Trbv12-1 (T cell receptor beta, variable 12-1), Mus musculus

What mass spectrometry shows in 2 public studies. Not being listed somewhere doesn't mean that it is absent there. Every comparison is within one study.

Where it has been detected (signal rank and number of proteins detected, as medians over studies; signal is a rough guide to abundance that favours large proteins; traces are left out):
- thymus: no. 2100 of 8000 (1 study)

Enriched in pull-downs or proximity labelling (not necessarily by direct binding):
- CD3ζ-OST pull-down vs untagged control, both stimulated with N4 for 30 s [Strep-Tactin pull-downs from short-term expanded OT-I CD8+ T cells of mice]: 2300× (n=3)
- CD3ζ-OST pull-down vs untagged control, both stimulated with T4 for 300 s [Strep-Tactin pull-downs from short-term expanded OT-I CD8+ T cells of mice]: 2100× (n=3)
- CD3ζ-OST pull-down vs untagged control, both stimulated with G4 for 30 s [Strep-Tactin pull-downs from short-term expanded OT-I CD8+ T cells of mice]: 940× (n=3)
- CD3ζ-OST pull-down vs untagged control, both stimulated with G4 for 300 s [Strep-Tactin pull-downs from short-term expanded OT-I CD8+ T cells of mice]: 2000× (n=3)